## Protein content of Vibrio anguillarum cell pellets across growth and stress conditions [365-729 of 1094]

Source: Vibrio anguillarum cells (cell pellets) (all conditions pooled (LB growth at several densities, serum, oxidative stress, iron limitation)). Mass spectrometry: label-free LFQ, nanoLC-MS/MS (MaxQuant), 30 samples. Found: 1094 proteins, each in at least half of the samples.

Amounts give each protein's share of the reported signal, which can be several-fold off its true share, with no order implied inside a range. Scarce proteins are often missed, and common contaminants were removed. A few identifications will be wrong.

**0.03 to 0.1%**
gene,protein name
carA,Carbamoyl-phosphate synthase small chain
fis,DNA-binding protein Fis
glpE,Thiosulfate sulfurtransferase GlpE
prfB,Peptide chain release factor 2
rimP,Ribosome maturation factor RimP
secA,Protein translocase subunit SecA
VAA_00386,Acetyltransferase
VAA_00513,Hypothetical cytosolic protein
VAA_00679,GatB/Yqey domain protein
VAA_00686,"7,8-dihydroneopterin aldolase"
VAA_00743,Hemagglutinin/protease regulatory protein
VAA_00792,
VAA_00845,Cystine-binding protein
VAA_00944,Uncharacterized protein
VAA_01101,Serine-type D-Ala-D-Ala carboxypeptidase
VAA_01292,"5-AMP-activated protein kinase, beta subunit"
VAA_01567,NADH-dependent butanol dehydrogenase B
VAA_01939,"Alpha-1,4 glucan phosphorylase"
VAA_02482,Uncharacterized protein
VAA_02544,Biotin carboxylase
VAA_02568,Aspartate ammonia-lyase
VAA_02596,5-carboxymethyl-2-hydroxymuconate delta-isomerase
VAA_02720,Protein ytfJ
VAA_02733,Microcin-processing peptidase 1 (PmbA)
VAA_03040,ImpA_N domain-containing protein
VAA_03243,Phosphate acetyltransferase
VAA_03335,
VAA_03410,Oxoglutarate dehydrogenase (succinyl-transferring)
VAA_03684,Bifunctional aspartokinase/homoserine dehydrogenase
VAA_03686,4-hydroxy-4-methyl-2-oxoglutarate aldolase
VAA_03707,"7,8-dihydro-8-oxoguanine-triphosphatase"
VAA_03736,Ubiquinol-cytochrome c reductase iron-sulfur subunit
valS,Valine--tRNA ligase

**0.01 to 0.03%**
gene,protein
accD,Acetyl-coenzyme A carboxylase carboxyl transferase subunit beta
acpP,Acyl carrier protein
alaS,Alanine--tRNA ligase
argS,Arginine--tRNA ligase
aroQ,3-dehydroquinate dehydratase
astD,N-succinylglutamate 5-semialdehyde dehydrogenase
atpB,ATP synthase subunit a
bamC,Outer membrane protein assembly factor BamC
bioB,Biotin synthase
btuB,Vitamin B12 transporter BtuB
cdd,Cytidine deaminase
cpdA,"3,5-cyclic adenosine monophosphate phosphodiesterase CpdA"
cysD,Sulfate adenylyltransferase subunit 2
cysI,Sulfite reductase
cysJ,Sulfite reductase
cysN,Sulfate adenylyltransferase subunit 1
dapD,"2,3,4,5-tetrahydropyridine-2,6-dicarboxylate N-succinyltransferase"
dapE,Succinyl-diaminopimelate desuccinylase
deoA,Thymidine phosphorylase
deoC,Deoxyribose-phosphate aldolase
der,
dnaJ,Chaperone protein DnaJ
ectA,"L-2,4-diaminobutyric acid acetyltransferase"
epd,D-erythrose-4-phosphate dehydrogenase
ettA,Energy-dependent translational throttle protein EttA
fabA,3-hydroxydecanoyl-[acyl-carrier-protein] dehydratase
fabH,3-oxoacyl-[acyl-carrier-protein] synthase 3
fabZ,3-hydroxyacyl-[acyl-carrier-protein] dehydratase FabZ
fadB,Fatty acid oxidation complex subunit alpha
fbp,"Fructose-1,6-bisphosphatase class 1"
folD,Bifunctional protein FolD
ftsH,ATP-dependent zinc metalloprotease FtsH
glgB,"1,4-alpha-glucan branching enzyme GlgB"
glmS,Glutamine--fructose-6-phosphate aminotransferase [isomerizing]
glmU,Bifunctional protein GlmU
glnS,Glutamine--tRNA ligase
glpK,Glycerol kinase
glyS,Glycine--tRNA ligase beta subunit
gph,Phosphoglycolate phosphatase
gshA,Glutamate--cysteine ligase
gshB,Glutathione synthetase
guaA,GMP synthase [glutamine-hydrolyzing]
guaC,GMP reductase
gyrA,DNA gyrase subunit A
gyrB,DNA gyrase subunit B
hemC,Porphobilinogen deaminase
hemE,Uroporphyrinogen decarboxylase
hemF,Oxygen-dependent coproporphyrinogen-III oxidase
hisC,Histidinol-phosphate aminotransferase
hisS,Histidine--tRNA ligase
hldE,Bifunctional protein HldE
hscA,Chaperone protein HscA homolog
hslO,33 kDa chaperonin
hslU,ATP-dependent protease ATPase subunit HslU
hutU,Urocanate hydratase
ihfB,Integration host factor subunit beta
ilvA,L-threonine dehydratase
ispF,"2-C-methyl-D-erythritol 2,4-cyclodiphosphate synthase"
leuA,2-isopropylmalate synthase
leuC,3-isopropylmalate dehydratase large subunit
leuD,3-isopropylmalate dehydratase small subunit
leuS,Leucine--tRNA ligase
lipA,Lipoyl synthase
lptD,LPS-assembly protein LptD
lpxA,Acyl-[acyl-carrier-protein]--UDP-N-acetylglucosamine O-acyltransferase
lysA,Diaminopimelate decarboxylase
map,Methionine aminopeptidase
metG,Methionine--tRNA ligase
miaB,tRNA-2-methylthio-N(6)-dimethylallyladenosine synthase
mreB,Cell shape-determining protein MreB
murA,UDP-N-acetylglucosamine 1-carboxyvinyltransferase
nagB,Glucosamine-6-phosphate deaminase
nagK,N-acetyl-D-glucosamine kinase
nagZ,Beta-hexosaminidase
napD,Chaperone NapD
nqrB,Na(+)-translocating NADH-quinone reductase subunit B
nqrC,Na(+)-translocating NADH-quinone reductase subunit C
panC,Pantothenate synthetase
parC,DNA topoisomerase 4 subunit A
pdxA,4-hydroxythreonine-4-phosphate dehydrogenase
pdxB,Erythronate-4-phosphate dehydrogenase
pepA,Probable cytosol aminopeptidase
pheT,Phenylalanine--tRNA ligase beta subunit
ppc,Phosphoenolpyruvate carboxylase
prfA,Peptide chain release factor 1
prfC,Peptide chain release factor 3
proA,Gamma-glutamyl phosphate reductase
purC,Phosphoribosylaminoimidazole-succinocarboxamide synthase
purF,Amidophosphoribosyltransferase
purM,Phosphoribosylformylglycinamidine cyclo-ligase
purU,Formyltetrahydrofolate deformylase
pyrB,Aspartate carbamoyltransferase
pyrD,Dihydroorotate dehydrogenase (quinone)
pyrG,CTP synthase
pyrH,Uridylate kinase
pyrI,Aspartate carbamoyltransferase regulatory chain
Q6W4S5,Putative ABC transporter
rbfA,Ribosome-binding factor A
rdgC,Recombination-associated protein RdgC
recA,Protein RecA
ribB,"3,4-dihydroxy-2-butanone 4-phosphate synthase"
rimM,Ribosome maturation factor RimM
rph,Ribonuclease PH
rpmI,50S ribosomal protein L35
rpoD,RNA polymerase sigma factor RpoD
secY,Protein translocase subunit SecY
speA,Biosynthetic arginine decarboxylase
srmB,ATP-dependent RNA helicase SrmB
surA,Chaperone SurA
surE,5-nucleotidase SurE
tdh,L-threonine 3-dehydrogenase
tgt,Queuine tRNA-ribosyltransferase
thiC,Phosphomethylpyrimidine synthase
thrB,Homoserine kinase
thrS,Threonine--tRNA ligase
tolB,Tol-Pal system protein TolB
topA,DNA topoisomerase 1
trhO,tRNA uridine(34) hydroxylase
trpA,Tryptophan synthase alpha chain
trpS,Tryptophan--tRNA ligase
ubiG,Ubiquinone biosynthesis O-methyltransferase
ubiK,Ubiquinone biosynthesis accessory factor UbiK
VAA_00064,Uncharacterized protein
VAA_00097,
VAA_00120,Protein HflK
VAA_00121,Protein HflC
VAA_00153,
VAA_00229,Glyoxalase family protein
VAA_00244,Uncharacterized protein
VAA_00248,NAD(P)-bd_dom domain-containing protein
VAA_00263,Alanine racemase
VAA_00269,OMP_b-brl domain-containing protein
VAA_00330,SPOR domain-containing protein
VAA_00414,Peptidyl-prolyl cis-trans isomerase
VAA_00434,Ribosome-associated factor Y
VAA_00438,Pseudouridine synthase
VAA_00485,Peptidase_M78 domain-containing protein
VAA_00497,Transcriptional regulator
VAA_00522,Inositol-1-monophosphatase
VAA_00547,NAD(P)H-flavin oxidoreductase
VAA_00589,Acriflavin resistance periplasmic protein
VAA_00609,NAD(P)H-dependent FMN reductase
VAA_00627,NAD(P)H-dependent quinone reductase
VAA_00653,General secretion pathway protein D
VAA_00710,Na+ transporting oxaloacetate decarboxylase alpha
VAA_00733,Quinolinate phosphoribosyltransferase [decarboxylating]
VAA_00735,Flavodoxin
VAA_00737,Thiol:disulfide interchange protein
VAA_00744,Hypoxanthine phosphoribosyltransferase
VAA_00780,Chitooligosaccharide-binding protein
VAA_00787,Periplasmic component of efflux system
VAA_00847,Beta sliding clamp
VAA_00888,A-type carbonic anhydrase
VAA_00892,Agmatinase
VAA_00895,
VAA_00904,Diaminobutyrate--2-oxoglutarate transaminase
VAA_00919,Uncharacterized protein
VAA_00925,Uncharacterized protein
VAA_00932,Phosphoglycerol transferase MdoB-like protein
VAA_00945,Probable phosphatase VAA_00945
VAA_00949,Protein tyrosine phosphatase
VAA_00955,Universal stress protein family
VAA_01019,Type I secretion outer membrane
VAA_01090,
VAA_01145,"D,D-heptose 1,7-bisphosphate phosphatase"
VAA_01187,S-(hydroxymethyl)glutathione dehydrogenase
VAA_01205,UPF0125 protein VAA_01205
VAA_01271,Phospho-2-dehydro-3-deoxyheptonate aldolase
VAA_01274,ABC transporter amino acid-binding protein
VAA_01317,3-oxoacyl-[acyl-carrier protein] reductase
VAA_01327,Nucleoprotein/polynucleotide-associated enzyme
VAA_01361,Translation initiation inhibitor
VAA_01381,Periplasmic amino acid binding protein
VAA_01391,Adenylate cyclase
VAA_01395,Peptidase_M75 domain-containing protein
VAA_01403,Uncharacterized protein
VAA_01423,"6-carboxy-5,6,7,8-tetrahydropterin synthase"
VAA_01439,Broad specificity amino-acid racemase
VAA_01460,DUF2760 domain-containing protein
VAA_01466,Transposase
VAA_01509,UDP-glucose 4-epimerase
VAA_01520,
VAA_01533,Thioredoxin
VAA_01543,UPF0502 protein VAA_01543
VAA_01578,Uncharacterized protein
VAA_01599,Aromatic-amino-acid aminotransferase
VAA_01634,Hydrolase (HAD superfamily)
VAA_01661,DUF4426 domain-containing protein
VAA_01712,Microcin-processing peptidase 2 (TldD)
VAA_01726,
VAA_01741,UTP--glucose-1-phosphate uridylyltransferase
VAA_01745,Uncharacterized protein
VAA_01756,Putative acetyltransferase/acyltransferase
VAA_01847,Cbb3-type cytochrome c oxidase subunit
VAA_01849,"Cytochrome c oxidase, monoheme subunit, membrane-bound"
VAA_01859,Uncharacterized protein
VAA_01871,Carboxy-terminal processing protease
VAA_01884,UPF0234 protein VAA_01884
VAA_01921,PEGA domain-containing protein
VAA_01937,Uncharacterized protein
VAA_01962,Hydrolase (HAD superfamily)
VAA_01979,Ribonucleoside-diphosphate reductase
VAA_02042,Autoinducer 2-binding periplasmic protein LuxP
VAA_02070,Type I secretion outer membrane
VAA_02088,Lactoylglutathione lyase
VAA_02105,Asparagine synthase (glutamine-hydrolyzing)
VAA_02111,
VAA_02113,Uncharacterized protein
VAA_02116,Thioredoxin
VAA_02128,Cystathionine beta-lyase
VAA_02141,Uncharacterized protein
VAA_02181,Uncharacterized protein
VAA_02208,Adenylosuccinate lyase
VAA_02233,
VAA_02243,Sua5/YciO/YrdC/YwlC family protein
VAA_02259,
VAA_02327,Cell division inhibitor MinD
VAA_02423,Ferrichrome-iron receptor
VAA_02448,
VAA_02488,Glucose-1-phosphate cytidylyltransferase
VAA_02489,"CDP-glucose 4,6-dehydratase"
VAA_02491,Acetolactate synthase large subunit
VAA_02492,N-acetyltransferase domain-containing protein
VAA_02497,Uncharacterized protein
VAA_02512,Uncharacterized protein
VAA_02513,Protein-tyrosine-phosphatase
VAA_02522,UDP-glucose 6-dehydrogenase
VAA_02562,Carbamate kinase
VAA_02582,Cystathionine gamma-synthase
VAA_02608,Fumarate reductase iron-sulfur subunit
VAA_02609,Fumarate reductase flavoprotein subunit
VAA_02611,Rhodanese-related sulfurtransferase
VAA_02650,DUF1338 domain-containing protein
VAA_02651,Catabolite gene activator
VAA_02729,Thiamine-binding periplasmic protein
VAA_02732,UPF0307 protein VAA_02732
VAA_02738,Ribosome-associated factor Y
VAA_02744,Arabinose 5-phosphate isomerase
VAA_02751,Toluene transport system Ttg2D protein
VAA_02816,Translation initiation inhibitor
VAA_02870,Uncharacterized protein
VAA_02939,Oxidoreductase
VAA_02967,Deoxycytidylate deaminase
VAA_03031,ClpV protein
VAA_03054,
VAA_03077,Uncharacterized protein
VAA_03095,
VAA_03109,Phenylalanyl-tRNA synthetase alpha chain
VAA_03178,Exodeoxyribonuclease III
VAA_03216,Uncharacterized protein
VAA_03220,Uncharacterized protein
VAA_03277,2-dehydro-3-deoxy-phosphogluconate aldolase
VAA_03308,Tim44 domain-containing protein
VAA_03325,Short chain dehydrogenase
VAA_03328,Pyruvate kinase
VAA_03359,Nucleoid-associated protein VAA_03359
VAA_03388,
VAA_03412,Succinate dehydrogenase iron-sulfur protein
VAA_03418,NIF3-related protein
VAA_03436,Uncharacterized protein
VAA_03456,Flagellar motor switch protein FliG
VAA_03485,Thioredoxin peroxidase
VAA_03497,UDP-sugar diphosphatase
VAA_03525,
VAA_03527,Anti-sigma-28 factor
VAA_03588,Riboflavin synthase alpha chain
VAA_03599,Aminoacyl-histidine dipeptidase
VAA_03602,Succinylglutamate desuccinylase/Aspartoacylase family protein
VAA_03609,FAD:protein FMN transferase
VAA_03617,
VAA_03620,Peptidyl-prolyl cis-trans isomerase
VAA_03627,4-methyl-5(B-hydroxyethyl)-thiazole monophosphate biosynthesis enzyme
VAA_03640,Uncharacterized protein
VAA_03728,Lipoprotein antigen
VAA_03734,Cytochrome c1
VAA_03760,Arylsulfatase
VAA_03767,GTP pyrophosphokinase
VAA_03784,FAD assembly factor SdhE
VAA_03790,UPF0149 protein VAA_03790
VAA_04288,Transcriptional regulator
VAA_04290,NAD(P) transhydrogenase subunit beta
VAA_04291,NAD(P) transhydrogenase subunit alpha
VAA_04314,Autoinducer 2-binding periplasmic protein LuxP
VAA_1482,Malonate-semialdehyde dehydrogenase (Acetylating)
yajC,Sec translocon accessory complex subunit YajC
yidC,Membrane protein insertase YidC
yihI,Der GTPase-activating protein YihI

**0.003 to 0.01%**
gene,name
angB,Isochorismatase
argR,Arginine repressor
glgA,Glycogen synthase
glyQ,Glycine--tRNA ligase alpha subunit
hisB,Histidine biosynthesis bifunctional protein HisB
hutH,Histidine ammonia-lyase
lepA,Elongation factor 4
lexA,LexA repressor
metE,5-methyltetrahydropteroyltriglutamate--homocysteine methyltransferase
mgsA,Methylglyoxal synthase
mnmA,tRNA-specific 2-thiouridylase MnmA
mnmG,tRNA uridine 5-carboxymethylaminomethyl modification enzyme MnmG
potA,Spermidine/putrescine import ATP-binding protein PotA
purR,HTH-type transcriptional repressor PurR
recR,Recombination protein RecR
VAA_00093,RRM domain-containing protein
VAA_00154,ABC transporter substrate-binding protein
VAA_00233,Uncharacterized protein
VAA_00239,3-hydroxyisobutyrate dehydrogenase-like protein
VAA_00311,Protein yqjC
VAA_00545,Peptidase family U32
VAA_00650,Type II secretion system core protein G
VAA_01020,Periplasmic component of efflux system
VAA_01119,Aspartate-semialdehyde dehydrogenase
VAA_01350,Endopeptidase La
VAA_01390,Uncharacterized protein
VAA_01392,Hemin receptor
VAA_01783,Helicase ATP-binding domain-containing protein
VAA_01789,Uncharacterized protein
VAA_01810,Uncharacterized protein
VAA_01816,Uncharacterized protein
VAA_01977,Ribonucleoside-diphosphate reductase alpha chain
VAA_01988,Carboxynorspermidine/carboxyspermidine decarboxylase
VAA_02132,Phage shock protein A
VAA_02332,Outer membrane protein slp
VAA_02477,Glucose-1-phosphate thymidylyltransferase
VAA_02508,
VAA_02514,Chain length regulator (Capsular polysaccharide biosynthesis)
VAA_02891,Uncharacterized protein
VAA_03191,UPF0304 protein VAA_03191
VAA_03304,Glycoprotein/polysaccharide metabolism
VAA_03387,Protein phosphatase CheZ
VAA_03691,Glutamate synthase
VAA_03740,Outer membrane protein
VAA_03798,Probable activator protein in leuABCD